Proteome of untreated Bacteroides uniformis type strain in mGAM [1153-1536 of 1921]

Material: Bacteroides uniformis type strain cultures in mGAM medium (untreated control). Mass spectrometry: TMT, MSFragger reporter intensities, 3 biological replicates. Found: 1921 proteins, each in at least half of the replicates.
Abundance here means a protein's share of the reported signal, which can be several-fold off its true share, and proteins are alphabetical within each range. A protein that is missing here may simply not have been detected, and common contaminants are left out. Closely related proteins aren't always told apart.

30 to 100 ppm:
gene	protein_name
aepX	phosphoenolpyruvate mutase
aroK	Shikimate kinase
aspT	Aspartate-alanine antiporter
BACUNI_00025	Zeta toxin domain-containing protein
BACUNI_00054	SusD family protein
BACUNI_00109	Lipoprotein
BACUNI_00121	Sigma-54 interaction domain protein
BACUNI_00128	histidine kinase
BACUNI_00153	DUF6377 domain-containing protein
BACUNI_00165	BIG2 domain-containing protein
BACUNI_00189	histidine kinase
BACUNI_00207	Carboxypeptidase regulatory-like domain-containing protein
BACUNI_00221	Acetyltransferase, GNAT family
BACUNI_00232	ThiF family protein
BACUNI_00237	TonB-linked outer membrane protein, SusC/RagA family
BACUNI_00239	
BACUNI_00259	DUF1343 domain-containing protein
BACUNI_00264	Beta-lactamase
BACUNI_00325	Glycosyl hydrolase family 3 N-terminal domain protein
BACUNI_00355	4-O-beta-D-mannosyl-D-glucose phosphorylase
BACUNI_00380	Acetyl xylan esterase (AXE1)
BACUNI_00382	Transcriptional regulator, AraC family
BACUNI_00386	Oxidoreductase, aldo/keto reductase family protein
BACUNI_00394	Ser/Thr phosphatase family protein
BACUNI_00395	5'-nucleotidase, C-terminal domain protein
BACUNI_00418	Putative rhamnulose-1-phosphate aldolase
BACUNI_00424	GNAT family N-acetyltransferase
BACUNI_00454	NigD-like C-terminal beta sandwich domain-containing protein
BACUNI_00473	RNA methyltransferase, TrmH family
BACUNI_00480	Endonuclease
BACUNI_00500	Uncharacterized protein
BACUNI_00510	Efflux transporter, outer membrane factor lipoprotein, NodT family
BACUNI_00514	DUF3836 domain-containing protein
BACUNI_00564	Outer membrane protein beta-barrel domain-containing protein
BACUNI_00580	ParB-like protein
BACUNI_00582	N-acetyltransferase domain-containing protein
BACUNI_00617	Transcriptional regulator, AraC family
BACUNI_00655	Sporulation and cell division repeat protein
BACUNI_00660	Haloacid dehalogenase-like hydrolase
BACUNI_00664	Flavodoxin-like protein
BACUNI_00678	RNA methyltransferase, TrmH family
BACUNI_00719	TIGR02453 family protein
BACUNI_00727	PepSY domain-containing protein
BACUNI_00748	SGNH/GDSL hydrolase family protein
BACUNI_00754	Glycosyl hydrolase family 20, catalytic domain protein
BACUNI_00758	Periplasmic protein
BACUNI_00759	Transcriptional regulator
BACUNI_00764	Transcriptional regulator, TetR family
BACUNI_00817	DUF3467 domain-containing protein
BACUNI_00845	ATPase domain-containing protein
BACUNI_00882	Deoxyribose-phosphate aldolase
BACUNI_00921	Isoamylase N-terminal domain protein
BACUNI_00973	Lipopolysaccharide kinase (Kdo/WaaP) family protein
BACUNI_00980	Glycosyltransferase, group 2 family protein
BACUNI_00981	LICD family protein
BACUNI_00984	Glycosyltransferase, group 1 family protein
BACUNI_00995	Phosphofructokinase
BACUNI_01018	histidine kinase
BACUNI_01028	tRNA-dihydrouridine synthase
BACUNI_01044	Cellulase (Glycosyl hydrolase family 5)
BACUNI_01058	LysR substrate binding domain protein
BACUNI_01063	Hydrophobic domain protein
BACUNI_01101	Polyprenyl synthetase
BACUNI_01104	HD domain protein
BACUNI_01118	Tetratricopeptide repeat protein
BACUNI_01133	4Fe-4S binding domain protein
BACUNI_01149	1-deoxy-D-xylulose-5-phosphate synthase
BACUNI_01186	DUF4924 family protein
BACUNI_01196	Sodium ion-translocating decarboxylase, beta subunit
BACUNI_01197	Outer membrane efflux protein
BACUNI_01203	Sugar-binding domain protein
BACUNI_01216	DUF2314 domain-containing protein
BACUNI_01219	NADP oxidoreductase coenzyme F420-dependent
BACUNI_01236	DUF4286 family protein
BACUNI_01263	pyridoxal kinase
BACUNI_01264	Phosphodiester glycosidase domain-containing protein
BACUNI_01270	Uracil-DNA glycosylase family protein
BACUNI_01276	Divergent AAA domain protein
BACUNI_01285	histidine kinase
BACUNI_01307	Putative ATP-dependent Clp protease ATP-binding subunit ClpA
BACUNI_01310	Oxidoreductase, short chain dehydrogenase/reductase family protein
BACUNI_01351	Uncharacterized protein
BACUNI_01374	Porin
BACUNI_01378	Transcriptional regulator, Fur family
BACUNI_01408	Uncharacterized protein
BACUNI_01421	Anaerobic sulfatase maturase
BACUNI_01426	Putative thioredoxin
BACUNI_01427	Histidinol-phosphatase
BACUNI_01451	Carboxypeptidase-like regulatory domain-containing protein
BACUNI_01470	Peptidase, M48 family
BACUNI_01475	Tat pathway signal sequence domain protein
BACUNI_01496	Outer membrane protein beta-barrel domain-containing protein
BACUNI_01502	NfeD-like C-terminal domain-containing protein
BACUNI_01551	ABC transporter, ATP-binding protein
BACUNI_01565	Putative N-acetylmuramoyl-L-alanine amidase
BACUNI_01615	Ser/Thr phosphatase family protein
BACUNI_01625	Lipoprotein
BACUNI_01638	NOL1/NOP2/sun family protein
BACUNI_01669	Oxidoreductase, FAD/FMN-binding protein
BACUNI_01677	Acyl-ACP thioesterase
BACUNI_01691	Hydrolase, NUDIX family
BACUNI_01703	HAD hydrolase, family IA, variant 3
BACUNI_01711	Low molecular weight phosphotyrosine protein phosphatase
BACUNI_01736	N-acetylmuramoyl-L-alanine amidase
BACUNI_01788	Divergent AAA domain protein
BACUNI_01817	Threonine/serine exporter family protein
BACUNI_01832	Asparagine synthase
BACUNI_01839	AAA-ATPase-like domain-containing protein
BACUNI_01864	asparaginase
BACUNI_01878	PS-10 peptidase S37
BACUNI_01938	Acetyltransferase, GNAT family
BACUNI_01953	Sigma-54 interaction domain protein
BACUNI_01960	Efflux ABC transporter, permease protein
BACUNI_01989	Tetratricopeptide repeat protein
BACUNI_01992	DNA-binding protein
BACUNI_02031	Lipid kinase, YegS/Rv2252/BmrU family
BACUNI_02061	WD40-like protein
BACUNI_02093	5'-nucleotidase, C-terminal domain protein
BACUNI_02100	Carboxypeptidase regulatory-like domain-containing protein
BACUNI_02147	TrkA C-terminal domain protein
BACUNI_02150	Arylsulfatase
BACUNI_02173	Putative cytochrome d ubiquinol oxidase, subunit II
BACUNI_02183	Alpha-galactosidase
BACUNI_02219	DUF3298 domain-containing protein
BACUNI_02255	Glycosyltransferase subfamily 4-like N-terminal domain-containing protein
BACUNI_02258	Glycosyltransferase, group 2 family protein
BACUNI_02277	TSCPD domain-containing protein
BACUNI_02286	Endonuclease/exonuclease/phosphatase family protein
BACUNI_02291	UDP-N-acetylglucosamine 2-epimerase
BACUNI_02298	histidine kinase
BACUNI_02301	Bacterial surface antigen (D15) domain-containing protein
BACUNI_02326	histidine kinase
BACUNI_02327	Thiamine monophosphate synthase/TENI
BACUNI_02330	DNA 3'-5' helicase
BACUNI_02343	ATP-binding protein
BACUNI_02372	TonB-dependent receptor
BACUNI_02375	Uncharacterized protein
BACUNI_02387	histidine kinase
BACUNI_02421	Fimbrillin family protein
BACUNI_02454	Tetratricopeptide repeat protein
BACUNI_02572	Glycosyltransferase, group 1 family protein
BACUNI_02635	Putative alpha-1,2-mannosidase
BACUNI_02639	Putative alpha-1,2-mannosidase
BACUNI_02662	DNA-binding helix-turn-helix protein
BACUNI_02714	ParB/Sulfiredoxin domain-containing protein
BACUNI_02715	Uncharacterized protein
BACUNI_02731	Peptidase M16 inactive domain protein
BACUNI_02749	histidine kinase
BACUNI_02782	Type I restriction enzyme HsdR protein N-terminal domain protein
BACUNI_02801	Thiamine pyrophosphate enzyme, N-terminal TPP binding domain protein
BACUNI_02834	Integrase core domain protein
BACUNI_02853	Zeta toxin domain-containing protein
BACUNI_02870	HEAT repeat domain-containing protein
BACUNI_02874	DUF4876 domain-containing protein
BACUNI_02923	Transcriptional regulator, AraC family
BACUNI_02935	ABC transporter, ATP-binding protein
BACUNI_02938	Pyridine nucleotide-disulfide oxidoreductase
BACUNI_02942	Cobalt-precorrin-2 C(20)-methyltransferase
BACUNI_03002	DUF177 domain-containing protein
BACUNI_03009	ABC transporter, ATP-binding protein
BACUNI_03045	Putative translation initiation factor SUI1
BACUNI_03053	histidine kinase
BACUNI_03060	TonB-linked outer membrane protein, SusC/RagA family
BACUNI_03099	Glycoside hydrolase family 125 protein
BACUNI_03100	Glycoside hydrolase family 127 protein
BACUNI_03114	Lipocalin-like domain-containing protein
BACUNI_03125	Antioxidant, AhpC/TSA family
BACUNI_03216	Immunity protein 22
BACUNI_03246	Transporter, MotA/TolQ/ExbB proton channel family protein
BACUNI_03247	Transport energizing protein, ExbD/TolR family
BACUNI_03255	Nucleotide modification associated domain-containing protein
BACUNI_03262	histidine kinase
BACUNI_03269	Endonuclease/exonuclease/phosphatase family protein
BACUNI_03277	SusD family protein
BACUNI_03279	Putative alpha-1,2-mannosidase
BACUNI_03282	Glycosyl hydrolase family 63 C-terminal domain-containing protein
BACUNI_03287	Acyl-CoA thioester hydrolase, YbgC/YbaW family
BACUNI_03300	Hydrolase, NUDIX family
BACUNI_03392	Fimbrillin family protein
BACUNI_03431	Glycosyl-hydrolase family 116 catalytic region domain-containing protein
BACUNI_03449	Putative GAF domain-containing protein A
BACUNI_03452	Lipoprotein
BACUNI_03470	TPM domain-containing protein
BACUNI_03475	HD domain protein
BACUNI_03518	TonB-dependent receptor
BACUNI_03533	SPFH/Band 7/PHB domain protein
BACUNI_03585	SIS domain-containing protein
BACUNI_03595	Ser/Thr phosphatase family protein
BACUNI_03637	AAA+ ATPase domain-containing protein
BACUNI_03672	Peptidase, M23 family
BACUNI_03679	RNA methyltransferase, RsmD family
BACUNI_03722	DnaJ domain protein
BACUNI_03767	Efflux transporter, RND family, MFP subunit
BACUNI_03768	RND transporter, HAE1 family
BACUNI_03769	Outer membrane efflux protein
BACUNI_03818	Two component regulator propeller
BACUNI_03819	TonB-linked outer membrane protein, SusC/RagA family
BACUNI_03835	Adenylate cyclase
BACUNI_03851	DUF4292 domain-containing protein
BACUNI_03869	Cell cycle protein, FtsW/RodA/SpoVE family
BACUNI_03883	DUF3109 family protein
BACUNI_03919	LD-carboxypeptidase
BACUNI_03938	HAD hydrolase, family IA, variant 3
BACUNI_03965	TonB-linked outer membrane protein, SusC/RagA family
BACUNI_04010	Transcriptional regulator, AraC family
BACUNI_04036	Nitroreductase family protein
BACUNI_04045	AMP-binding domain protein
BACUNI_04060	Antioxidant, AhpC/TSA family
BACUNI_04062	Alpha amylase, catalytic domain protein
BACUNI_04089	Putative 2-C-methyl-D-erythritol 4-phosphate cytidylyltransferase
BACUNI_04133	DUF4784 domain-containing protein
BACUNI_04134	Putative ATP synthase F0, A subunit
BACUNI_04159	NAD dependent epimerase/dehydratase family protein
BACUNI_04164	serine O-acetyltransferase
BACUNI_04173	ABC transporter, substrate-binding protein
BACUNI_04174	ABC transporter, ATP-binding protein
BACUNI_04234	LruC domain-containing protein
BACUNI_04239	DUF452 family protein
BACUNI_04244	Uncharacterized protein
BACUNI_04248	Fucose isomerase
BACUNI_04254	Putative auto-transporter adhesin head GIN domain-containing protein
BACUNI_04261	Peptidoglycan hydrolase
BACUNI_04265	Putative ferredoxin-type protein NapF
BACUNI_04270	ATPase family associated with various cellular activities (AAA)
BACUNI_04271	Putative DNA-binding protein
BACUNI_04319	Clostripain family
BACUNI_04339	Tetratricopeptide repeat protein
BACUNI_04427	Cyclic nucleotide-binding domain protein
BACUNI_04435	DUF4374 domain-containing protein
BACUNI_04453	Metallo-beta-lactamase domain-containing protein
BACUNI_04496	Oxidoreductase, short chain dehydrogenase/reductase family protein
BACUNI_04514	TonB-linked outer membrane protein, SusC/RagA family
BACUNI_04519	histidine kinase
BACUNI_04543	Xaa-Pro dipeptidyl-peptidase-like domain-containing protein
BACUNI_04554	DUF4890 domain-containing protein
BACUNI_04612	Oxidoreductase, NAD-binding domain protein
BACUNI_04618	Thioesterase family protein
BACUNI_04672	Lactonase family protein
BACUNI_04692	Type I phosphodiesterase / nucleotide pyrophosphatase
BACUNI_04710	MazG family protein
BACUNI_04721	Cyclic nucleotide-binding domain protein
bioD	ATP-dependent dethiobiotin synthetase BioD
buk	Probable butyrate kinase
coaX	Type III pantothenate kinase
cobB	Cobyrinic acid a,c-diamide synthase
cobC	Alpha-ribazole phosphatase
cobJ	Precorrin-3B C(17)-methyltransferase
cobQ	Cobyric acid synthase
dam	site-specific DNA-methyltransferase (adenine-specific)
dinD	DNA-damage-inducible protein D
ftcD	glutamate formimidoyltransferase
gldE	Gliding motility-associated protein GldE
glmS	Glutamine--fructose-6-phosphate aminotransferase [isomerizing]
hisG	ATP phosphoribosyltransferase
hisH	Imidazole glycerol phosphate synthase subunit HisH
ilvN	Acetolactate synthase small subunit
ispF	2-C-methyl-D-erythritol 2,4-cyclodiphosphate synthase
ispH	4-hydroxy-3-methylbut-2-enyl diphosphate reductase
lipA	Lipoyl synthase
lipB	Octanoyltransferase
lpxB	Lipid-A-disaccharide synthase
luxS	S-ribosylhomocysteine lyase
menG	Demethylmenaquinone methyltransferase
mfd	Transcription-repair-coupling factor
miaA	tRNA dimethylallyltransferase
mrdA	Penicillin-binding protein 2
msrA	Peptide methionine sulfoxide reductase MsrA
murI	Glutamate racemase
mutY	Adenine DNA glycosylase
nspC	Carboxynorspermidine/carboxyspermidine decarboxylase
nth	Endonuclease III
nuoB	NADH-quinone oxidoreductase subunit B
obg	
panD	Aspartate 1-decarboxylase
pseB	UDP-N-acetylglucosamine 4,6-dehydratase
purN	Phosphoribosylglycinamide formyltransferase
recG	ATP-dependent DNA helicase RecG
recR	Recombination protein RecR
rex	Redox-sensing transcriptional repressor Rex
ric	Iron-sulfur cluster repair di-iron protein
rimM	Ribosome maturation factor RimM
rnc	Ribonuclease 3
rnfG	Ion-translocating oxidoreductase complex subunit G
rpoN	RNA polymerase sigma-54 factor
rsmA	Ribosomal RNA small subunit methyltransferase A
rsmI	Ribosomal RNA small subunit methyltransferase I
ruvC	Crossover junction endodeoxyribonuclease RuvC
tag	DNA-3-methyladenine glycosylase I
thiL	Thiamine-monophosphate kinase
thrC	Threonine synthase
trpA	Tryptophan synthase alpha chain
trpF	N-(5'-phosphoribosyl)anthranilate isomerase
waaA	3-deoxy-D-manno-octulosonic acid transferase
yeaZ	Universal bacterial protein YeaZ

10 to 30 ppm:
gene	name
argR	Arginine repressor
BACUNI_00112	DUF4185 domain-containing protein
BACUNI_00166	DUF2961 domain-containing protein
BACUNI_00172	histidine kinase
BACUNI_00179	Cupin domain protein
BACUNI_00212	Uncharacterized protein
BACUNI_00233	Universal stress family protein
BACUNI_00257	SpoIID/LytB domain protein
BACUNI_00298	Fic family protein
BACUNI_00363	Endoribonuclease L-PSP
BACUNI_00376	SusD family protein
BACUNI_00377	TonB-linked outer membrane protein, SusC/RagA family
BACUNI_00458	PASTA domain protein
BACUNI_00491	ABC transporter
BACUNI_00551	PspC domain protein
BACUNI_00595	Carboxymuconolactone decarboxylase family protein
BACUNI_00672	Arylsulfatase
BACUNI_00677	Outer membrane protein, OMP85 family
BACUNI_00684	Type-2 restriction enzyme
BACUNI_00750	RND transporter, HAE1 family
BACUNI_00780	DUF4468 domain-containing protein
BACUNI_00910	VirE N-terminal domain protein
BACUNI_00946	Uncharacterized protein
BACUNI_00948	Uncharacterized protein
BACUNI_00949	Ribonuclease H
BACUNI_01032	DUF4348 domain-containing protein
BACUNI_01080	Uncharacterized protein
BACUNI_01309	Glycine zipper family protein
BACUNI_01362	Carbohydrate kinase, FGGY family protein
BACUNI_01447	CDP-alcohol phosphatidyltransferase
BACUNI_01487	PKD domain-containing protein
BACUNI_01488	SusD family protein
BACUNI_01517	KAP NTPase domain-containing protein
BACUNI_01589	DUF3843 family protein
BACUNI_01648	Phospholipase D domain protein
BACUNI_01662	Uncharacterized protein
BACUNI_01863	DUF4842 domain-containing protein
BACUNI_01897	AAA-ATPase-like domain-containing protein
BACUNI_01976	Competence/damage-inducible domain protein CinA
BACUNI_02014	RND transporter, HAE1 family
BACUNI_02022	DUF4377 domain-containing protein
BACUNI_02075	ROK family protein
BACUNI_02164	Response regulator receiver domain protein
BACUNI_02193	DEAD/DEAH box helicase
BACUNI_02440	Pseudouridine synthase, RluA family
BACUNI_02608	ATPase AAA-type core domain-containing protein
BACUNI_02646	Sigma factor regulatory protein, FecR/PupR family
BACUNI_02648	Putative alpha-1,2-mannosidase
BACUNI_02763	ATP synthase, delta/epsilon subunit, beta-sandwich domain protein
BACUNI_02916	PepSY domain protein
BACUNI_02945	Alpha/beta hydrolase fold-3 domain-containing protein
BACUNI_02949	AAA-ATPase-like domain-containing protein
BACUNI_03065	Glycosyl hydrolase family 2, sugar binding domain protein
BACUNI_03275	ROK family protein
BACUNI_03370	Glycosyltransferase, group 2 family protein
BACUNI_03390	DUF3575 domain-containing protein
BACUNI_03432	Glycosyl hydrolase family 20, catalytic domain protein
BACUNI_03541	Cof-like hydrolase
BACUNI_03543	Tetratricopeptide repeat protein
BACUNI_03577	DNA-binding response regulator
BACUNI_03633	Transporter, small conductance mechanosensitive ion channel MscS family protein
BACUNI_03674	Lipoprotein
BACUNI_03737	Uncharacterized protein
BACUNI_03816	Peptidase, S41 family
BACUNI_03839	Glycosyl hydrolase-like 10 domain-containing protein
BACUNI_03859	Glycoside hydrolase family 125 protein
BACUNI_04009	Efflux transporter, RND family, MFP subunit
BACUNI_04094	Glycosyltransferase, group 2 family protein
BACUNI_04272	Hydrolase, NUDIX family
BACUNI_04340	SNARE-like domain protein
BACUNI_04387	DUF4348 domain-containing protein
BACUNI_04422	DNA-(apurinic or apyrimidinic site) lyase
BACUNI_04426	Cyclic nucleotide-binding domain protein
BACUNI_04541	Winged helix DNA-binding domain-containing protein
BACUNI_04638	GroES-like protein
BACUNI_04667	DNA-binding helix-turn-helix protein
BACUNI_04674	PqqD family protein
bioC	Malonyl-[acyl-carrier protein] O-methyltransferase
dacB	D-alanyl-D-alanine carboxypeptidase/D-alanyl-D-alanine-endopeptidase
dnaA	Chromosomal replication initiator protein DnaA
folC	Bifunctional protein FolC
nrdG	Anaerobic ribonucleoside-triphosphate reductase-activating protein
ribD	Riboflavin biosynthesis protein RibD
rsfS	Ribosomal silencing factor RsfS
ruvB	Holliday junction branch migration complex subunit RuvB
tatA	Sec-independent protein translocase protein TatA
thiC	Phosphomethylpyrimidine synthase
truA	tRNA pseudouridine synthase A
truB	tRNA pseudouridine synthase B
ung	Uracil-DNA glycosylase